**TG O-16:0_18:1_18:2**

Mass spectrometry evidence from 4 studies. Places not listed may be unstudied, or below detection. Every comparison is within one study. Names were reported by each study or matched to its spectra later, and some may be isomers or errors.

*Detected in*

* small intestine (Mus musculus) [1 study]
* white adipose tissue (Mus musculus) [1 study]
* liver (Mus musculus) [1 study]
* blood plasma (Mus musculus) [1 study]
* inguinal adipose tissue (Mus musculus) [1 study]
* perigonadal adipose tissue (Mus musculus) [1 study]